Title: Danio rerio ik IK cytokine [Q860B9]

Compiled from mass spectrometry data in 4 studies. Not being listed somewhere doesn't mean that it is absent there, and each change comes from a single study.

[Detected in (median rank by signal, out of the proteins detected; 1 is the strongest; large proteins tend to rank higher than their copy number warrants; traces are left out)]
  PAC2 cells  no. 1600 of 6400 (1 study)
  larval trunk  no. 2700 of 5700 (1 study)
  liver  no. 2600 of 5200 (1 study)
  ventricle  no. 3200 of 5000 (1 study)
  atrium  no. 3400 of 5300 (1 study)